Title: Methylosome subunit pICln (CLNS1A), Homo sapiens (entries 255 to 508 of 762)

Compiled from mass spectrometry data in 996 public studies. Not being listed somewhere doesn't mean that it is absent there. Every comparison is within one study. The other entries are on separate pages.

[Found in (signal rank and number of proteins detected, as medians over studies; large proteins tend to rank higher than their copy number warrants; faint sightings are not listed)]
brainstem organoids | rank 1300 of 3000 (1 study)
giant cell tumor of bone cells | rank 2000 of 7000 (1 study)
neuroblastoma cells | rank 1200 of 2700 (2 studies, 660 to 1800)
osteosarcoma cells | rank 2000 of 7100 (1 study)
ECRF24 cells | rank 1400 of 3300 (1 study)
organotypic epidermis | rank 2000 of 6700 (1 study)
HCT116 cells | rank 1800 of 5300 (33 studies, middle half 1200 to 2100)
H1944 cells | rank 1300 of 2700 (1 study)
MIA PaCa-2 cells | rank 1800 of 5200 (11 studies, middle half 1100 to 2400)
OCI-Ly1 cells | rank 2200 of 7900 (1 study)
pericytes (Homo sapiens with Severe acute respiratory syndrome coronavirus 2) | rank 2000 of 6500 (1 study)
Calu-3 cells | rank 2100 of 7400 (2 studies, 1500 to 2700)
cultured adipocytes | rank 1900 of 6000 (1 study)
C-33 A cells | rank 900 of 1400 (1 study)
SaOS-2 cells | rank 2100 of 7000 (1 study)
monocytes | rank 1400 of 3100 (2 studies, 1200 to 1500)
HPNE cells | rank 1700 of 4900 (1 study)
HepaRG cells | rank 1100 of 1800 (1 study)
92-1 cells | rank 1300 of 2900 (1 study)
induced pluripotent stem cells | rank 2100 of 7000 (18 studies, middle half 1300 to 2900)
SD-1 cells | rank 1900 of 5700 (1 study)
U2OS cells | rank 1900 of 5400 (17 studies, middle half 1200 to 2400)
peripheral blood leukocytes | rank 1600 of 4100 (1 study)
A549-ACE2 cells | rank 1900 of 5400 (2 studies, 790 to 2900)
LS174T cells | rank 1700 of 4700 (2 studies, 1700 to 1800)
cancer cell lines | rank 2100 of 6900 (2 studies, 2100 to 2200)
high-grade glioma | rank 1700 of 4600 (1 study)
DAOY cells | rank 2000 of 5900 (2 studies, 840 to 3100)
transplanted colon organoids | rank 1800 of 4700 (1 study)
colon goblet cells | rank 2100 of 6800 (1 study)
embryonic stem cells | rank 2200 of 7100 (6 studies, 1200 to 2900)
N/TERT keratinocytes | rank 1800 of 4700 (1 study)
pericytes (Homo sapiens with Human immunodeficiency virus 1 with Severe acute respiratory syndrome coronavirus 2) | rank 2100 of 6500 (1 study)
iPSC-derived myoblasts | rank 2000 of 5700 (1 study)
WM239A cells | rank 2200 of 7200 (1 study)
urothelial tumor cells | rank 1600 of 3700 (1 study)
trophectoderm stem cells | rank 1400 of 3000 (1 study)
293T cells | rank 1900 of 5400 (2 studies, 1400 to 2500)
CD4+ T cells | rank 2300 of 7700 (2 studies, 1800 to 2800)
HepG2 cells | rank 2000 of 6000 (20 studies, middle half 1600 to 2500)
iPSC-derived neurons | rank 2200 of 6800 (6 studies, 840 to 3100)
granulosa cells | rank 1900 of 5200 (2 studies, 1700 to 2100)
KM12C cells | rank 2200 of 6800 (1 study)
A549 cells (Homo sapiens with Influenza B virus) | rank 1900 of 5300 (1 study)
451Lu cells | rank 1700 of 4000 (1 study)
bone marrow mesenchymal stem cells | rank 1700 of 4000 (3 studies, 480 to 2600)
skeletal muscle fibers | rank 1200 of 2000 (5 studies, 430 to 1800)
ACHN cells | rank 1600 of 3400 (1 study)
HT-29 cells | rank 2300 of 7500 (5 studies, 780 to 3700)
THP-1 cells | rank 1800 of 4600 (16 studies, middle half 1200 to 2100)
colorectal cancer organoids | rank 2100 of 6200 (1 study)
dermal fibroblasts | rank 2000 of 5700 (4 studies, 800 to 3700)
ML-2 cells | rank 2100 of 5800 (1 study)
pancreatic stellate cells | rank 1800 of 4200 (1 study)
soleus muscle | rank 1900 of 4700 (2 studies, 720 to 3000)
MDA-MB-231 cells | rank 1900 of 4800 (30 studies, middle half 1400 to 2600)
iPSC-derived retinal pigment epithelium | rank 2400 of 7600 (1 study)
KM12SM cells | rank 2200 of 6700 (1 study)
epidermis of skin equivalent | rank 1600 of 3700 (1 study)
ovarian clear cell carcinoma cells | rank 2100 of 6100 (1 study)
RPE1 cells | rank 1800 of 4600 (3 studies, 1500 to 3400)
adipose-derived stem cells | rank 1500 of 3100 (1 study)
KMS-34 cells | rank 1900 of 4700 (1 study)
COR-L24 cells | rank 2500 of 8500 (1 study)
metastatic pancreatic ductal adenocarcinoma tumor | rank 2300 of 7000 (1 study)
brain | rank 2000 of 5500 (2 studies, 1400 to 2600)
liver metastasis | rank 2300 of 7000 (1 study)
U-87 MG cells | rank 2500 of 7900 (2 studies, 2000 to 2900)
293T cells (Homo sapiens with Severe acute respiratory syndrome coronavirus 2) | rank 2400 of 7600 (1 study)
T47D cells | rank 1700 of 3800 (7 studies, 890 to 3200)
HBEC3-KT cells | rank 1900 of 4600 (1 study)
SUIT-2 cells | rank 1300 of 2300 (2 studies, 1200 to 1400)
hESC-derived organoids | rank 2400 of 7200 (1 study)
cardiac fibroblasts | rank 1800 of 3900 (1 study)
SCC61 cells | rank 1600 of 3300 (1 study)
circulating osteoprogenitor cells | rank 1500 of 2900 (1 study)
H460 cells | rank 2300 of 6500 (1 study)
VCaP cells | rank 2200 of 6300 (2 studies, 1600 to 2900)
primary hepatocytes | rank 1700 of 3700 (2 studies, 1100 to 2400)
UM-UC-3 cells | rank 2000 of 5200 (1 study)
anterior lens capsule | rank 2100 of 5500 (1 study)
SNU-C5 cells (Homo sapiens with Escherichia coli) | rank 2700 of 9100 (1 study)
BT-549 cells | rank 2200 of 6100 (2 studies, 2100 to 2400)
iPS cells | rank 1800 of 3800 (4 studies, 1400 to 1900)
H4 neuroglioma cells | rank 1700 of 3500 (1 study)
SUIT-2.028 cells | rank 1200 of 1700 (1 study)
HPDE cells | rank 1500 of 2500 (1 study)
SW48 cells | rank 1700 of 3400 (1 study)
NUGC cells | rank 1400 of 2200 (1 study)
U937 cells | rank 2100 of 5400 (6 studies, 1400 to 3000)
MCF7 and T47D cells | rank 2500 of 7400 (1 study)
PeTa cells | rank 1800 of 3700 (1 study)
WaGa cells (Homo sapiens with Merkel cell polyomavirus) | rank 1900 of 4200 (1 study)
H1688 cells | rank 1400 of 2200 (1 study)
OMM2.5 cells | rank 1700 of 3400 (1 study)
HFF-1 cells | rank 1900 of 4000 (3 studies, 1800 to 2000)
SNU-C5 cells | rank 2600 of 8000 (1 study)
pancreatic duct-like organoids | rank 2100 of 5000 (2 studies, 1800 to 2400)
cartilage chondrocytes | rank 1600 of 3100 (1 study)
iPSC-derived cardiomyocytes | rank 2400 of 6400 (4 studies, 1900 to 2600)
NCI-H838 cells | rank 1700 of 3100 (1 study)
786-O cells | rank 1400 of 2200 (1 study)
A549 cells | rank 2400 of 6500 (22 studies, middle half 1900 to 2700)
iPSC-derived podocytes | rank 1700 of 3400 (1 study)
glioblastoma stem cells | rank 1700 of 3400 (1 study)
glioma stem cells | rank 2500 of 7000 (3 studies, 1500 to 2700)
ovarian tumor | rank 2700 of 8100 (2 studies, 1800 to 3600)
myoblasts | rank 1300 of 2000 (1 study)
NALM-6 cells | rank 2700 of 8100 (1 study)
tumor-associated macrophages | rank 2000 of 4700 (2 studies, 1800 to 2300)
NCI-H929 cells | rank 2800 of 8500 (1 study)
AGS cells | rank 2200 of 5300 (3 studies, 490 to 2500)
acute myeloid leukemia cells | rank 2000 of 4300 (1 study)
KGN cells | rank 2000 of 4200 (2 studies, 1800 to 2100)
H226 cells | rank 1700 of 3100 (1 study)
Ewing sarcoma xenograft tumors (Homo sapiens with Mus musculus) | rank 2300 of 5600 (1 study)
mature monocyte-derived dendritic cells | rank 1900 of 3800 (1 study)
luminal progenitor cells | rank 2300 of 5800 (1 study)
bone marrow plasma cells | rank 2000 of 4400 (2 studies, 1300 to 2700)
iPSC-derived cardiac cells | rank 2500 of 6800 (1 study)
iPSC-derived macrophages | rank 2100 of 4500 (2 studies, 2000 to 2100)
pancreatic cancer cell lines | rank 1800 of 3500 (1 study)
SU.86.86 cells | rank 2700 of 7900 (1 study)
umbilical vein endothelial cells | rank 2300 of 5900 (3 studies, 1700 to 3100)
skin | rank 2200 of 5300 (2 studies, 1900 to 2500)
LM3 cells | rank 2200 of 5300 (1 study)
glioblastoma tumor | rank 1700 of 3100 (1 study)
H1792 cells | rank 1700 of 2900 (1 study)
NCI-H1650 cells | rank 1800 of 3300 (1 study)
olfactory neuroepithelial cells | rank 1700 of 2900 (1 study)
liver | rank 2200 of 5300 (7 studies, 1300 to 3800)
RC-K8 cells | rank 2700 of 7800 (1 study)
skeletal muscle | rank 1700 of 3200 (5 studies, 420 to 2400)
cortical neurons | rank 1400 of 2200 (1 study)
patient-derived tumoroids | rank 2500 of 6600 (1 study)
brain microvascular endothelial cells | rank 2100 of 4500 (4 studies, 1800 to 2200)
pericytes | rank 2500 of 6500 (1 study)
AC16 cells | rank 2500 of 6500 (2 studies, 2200 to 2800)
AsPC-1 cells | rank 2300 of 5300 (2 studies, 1300 to 3300)
SK-MEL-2 cells | rank 2500 of 6600 (1 study)
KYSE-270 cells | rank 2900 of 8300 (1 study)
gastric cancer cell lines | rank 2700 of 7500 (1 study)
iPSC-derived midbrain dopaminergic neurons | rank 2600 of 6800 (2 studies, 940 to 4300)
head and neck squamous cell carcinoma tumor | rank 3100 of 9200 (1 study)
white matter | rank 1900 of 3600 (1 study)
melanoma tumor | rank 1700 of 2700 (1 study)
dermal microvascular endothelial cells | rank 2600 of 6700 (2 studies, 910 to 4400)
tumor interstitial fluid | rank 1500 of 2200 (1 study)
BT-20 cells | rank 2500 of 6000 (2 studies, 970 to 4100)
oral squamous cell carcinoma | rank 2200 of 4600 (1 study)
T cells | rank 2000 of 3700 (5 studies, 640 to 2400)
SK-N-SH cells (Homo sapiens with Japanese encephalitis virus) | rank 1900 of 3200 (1 study)
SK-N-BE(2) cells (Homo sapiens with Human alphaherpesvirus 3) | rank 2500 of 5600 (1 study)
THP-1 cells (Homo sapiens with Semliki Forest virus) | rank 2300 of 4900 (1 study)
monocyte-derived mature dendritic cells | rank 2100 of 3900 (1 study)
MOLT-4 cells | rank 2500 of 5600 (2 studies, 1400 to 3600)
lentoid bodies | rank 3100 of 8700 (1 study)
peripheral blood AML blasts | rank 2500 of 5500 (1 study)
Huh7 cells (Homo sapiens with Severe acute respiratory syndrome coronavirus 2) | rank 2600 of 5900 (2 studies, 2300 to 2800)
jejunal enterocytes | rank 2600 of 6200 (1 study)
TT cells | rank 3000 of 8100 (1 study)
CuFi-5 cells | rank 2000 of 3700 (1 study)
MKL-1 cells (Homo sapiens with Merkel cell polyomavirus) | rank 2100 of 3900 (1 study)
astrocytes | rank 2400 of 4800 (2 studies, 1200 to 3500)
Caki-2 cells | rank 1900 of 3300 (1 study)
left ventricle myocardium | rank 1800 of 2700 (1 study)
DKFZ-BT40 cells | rank 2600 of 5600 (1 study)
NCI-H2030 cells | rank 2600 of 5600 (2 studies, 1500 to 3600)
stem cell-derived cerebral organoids | rank 2600 of 5600 (1 study)
GSC456 glioblastoma stem cells | rank 2900 of 7000 (1 study)
THP-1 macrophages | rank 2400 of 4900 (5 studies, 1700 to 3000)
peripheral blood leukemia cells | rank 2600 of 5600 (3 studies, 2200 to 2800)
monocyte-derived mature dendritic cells (Homo sapiens with Human alphaherpesvirus 2) | rank 2200 of 3900 (1 study)
iPSC-derived neural cells | rank 3200 of 8300 (1 study)
CD34+ bone marrow cells | rank 2200 of 4100 (1 study)
Huh7 cells (Homo sapiens with MERS coronavirus) | rank 2900 of 6900 (1 study)
myocardium | rank 2700 of 6000 (1 study)
RCC4 cells | rank 2800 of 6300 (1 study)
intestinal organoid monolayers (Homo sapiens with microbial community) | rank 2800 of 6300 (1 study)
HK-2 cells (Homo sapiens with Severe acute respiratory syndrome coronavirus 2) | rank 2300 of 4300 (1 study)
SeAx cells | rank 2100 of 3500 (1 study)
RPTEC/TERT1 cells | rank 2000 of 3300 (2 studies, 1500 to 2600)
SK-N-SH cells (Homo sapiens with West Nile virus) | rank 2000 of 3200 (1 study)
MCF7-TR cells | rank 2000 of 3100 (1 study)
monocyte-derived macrophages | rank 2700 of 5800 (5 studies, 1600 to 3500)
monocyte-derived mature dendritic cells (Homo sapiens with Human alphaherpesvirus 1) | rank 2200 of 3900 (1 study)
HFF-1 cells (Homo sapiens with Monkeypox virus) | rank 2000 of 3000 (1 study)
SK-N-SH cells | rank 2100 of 3300 (1 study)
C-28/I2 cells | rank 2200 of 3800 (1 study)
CD34+ hematopoietic stem/progenitor cells | rank 3000 of 7000 (1 study)
LN-229 cells | rank 1900 of 2900 (1 study)
lung tumor | rank 2900 of 6600 (3 studies, 2500 to 4200)
SK-HEP-1 cells | rank 2200 of 3600 (1 study)
hepatic progenitor cells | rank 2100 of 3400 (1 study)
LM2 cells | rank 3100 of 7400 (1 study)
A673 cells | rank 2800 of 5900 (2 studies, 2300 to 3400)
memory T cells | rank 2700 of 5500 (1 study)
A549-ACE2 cells (Homo sapiens with Severe acute respiratory syndrome-related coronavirus) | rank 2800 of 5700 (1 study)
cardiac microtissue | rank 2100 of 3300 (1 study)
hepatocytes | rank 2400 of 4100 (3 studies, 1300 to 2600)
HEK293T cells (Homo sapiens with Severe acute respiratory syndrome coronavirus 2) | rank 2700 of 5200 (1 study)
ABC-1 cells | rank 2100 of 3300 (1 study)
low-grade serous ovarian carcinoma cell lines | rank 2700 of 5500 (1 study)
induced neurons | rank 2500 of 4600 (4 studies, 1900 to 4800)
skin-derived mast cells | rank 2400 of 4100 (1 study)
embryoid bodies | rank 3200 of 7200 (1 study)
Ewing sarcoma cells | rank 3200 of 7300 (1 study)
NCI-H1568 cells | rank 3100 of 7200 (1 study)
cortical organoids | rank 2600 of 4900 (2 studies, 2400 to 2700)
nasal epithelium ALI culture | rank 2400 of 4300 (1 study)
bronchoalveolar lavage fluid | rank 2500 of 4600 (1 study)
heart left ventricle | rank 2800 of 5600 (2 studies, 1900 to 3700)
H1975 cells | rank 2100 of 3000 (1 study)
nasal epithelium ALI culture (Homo sapiens with Severe acute respiratory syndrome coronavirus 2) | rank 2500 of 4300 (1 study)
OKF6/TERT1 cells | rank 2400 of 4100 (1 study)
kidney tubular epithelial cells | rank 3600 of 9200 (1 study)
synovial fibroblasts | rank 2400 of 4100 (2 studies, 1400 to 3400)
naive T cells | rank 2800 of 5400 (1 study)
stem cell-derived cardiomyocyte aggregates | rank 2400 of 4000 (1 study)
dental pulp stem cells | rank 2500 of 4400 (1 study)
placenta barrier model | rank 3200 of 7000 (1 study)
SKOV3-IP1 cells | rank 3100 of 6300 (1 study)
IMR-90 cells | rank 3400 of 7500 (1 study)
cultured cancer cells | rank 3500 of 8300 (1 study)
143B cells | rank 2600 of 4500 (1 study)
coronary artery smooth muscle cells | rank 2300 of 3600 (2 studies, 2000 to 2700)
enteroids | rank 3100 of 6300 (1 study)
SK-MEL-239 cells | rank 2700 of 4700 (1 study)
U1 cells (Homo sapiens with Human immunodeficiency virus 1) | rank 3200 of 6400 (1 study)
cerebellum | rank 2300 of 3300 (1 study)
skin tumor | rank 3200 of 6500 (1 study)
lung | rank 3400 of 7300 (4 studies, 2300 to 4900)
AML blasts | rank 3000 of 5800 (2 studies, 2800 to 3300)
microglia | rank 3400 of 7200 (1 study)
mature monocyte-derived dendritic cells (Homo sapiens with human herpesvirus 2) | rank 2500 of 3800 (1 study)
OECM-1 cells | rank 3300 of 6700 (1 study)
meibomian gland carcinoma cells | rank 2500 of 3800 (1 study)
OV231 cells | rank 3500 of 7200 (1 study)
MDA-MB-468 cells | rank 3100 of 5600 (5 studies, 1400 to 3800)
peripheral blood mononuclear cells | rank 3200 of 6100 (4 studies, 1400 to 4100)
left ventricle | rank 2800 of 4700 (2 studies, 2200 to 3400)
patient-derived glioblastoma cells | rank 2600 of 4100 (1 study)
gingival fibroblasts (Homo sapiens with Human alphaherpesvirus 1) | rank 3000 of 5200 (1 study)
A549 cells (Homo sapiens with Influenza A virus) | rank 3500 of 7100 (4 studies, 2400 to 5200)
retinal pigment epithelium | rank 3500 of 7100 (1 study)
osteoblasts | rank 3500 of 7100 (1 study)
bone marrow stromal stem cells | rank 2500 of 3700 (1 study)
SNU-423 cells | rank 3400 of 6600 (1 study)
Ishikawa cells | rank 3100 of 5400 (2 studies, 1700 to 4500)
GAMG cells | rank 3500 of 7000 (2 studies, 2500 to 4500)
dermal lymphatic endothelial cells | rank 2900 of 4600 (1 study)
mature monocyte-derived dendritic cells (Homo sapiens with human herpesvirus 1) | rank 2600 of 3800 (1 study)
SW1990 cells | rank 3600 of 7000 (1 study)
endothelial cells | rank 2800 of 4300 (1 study)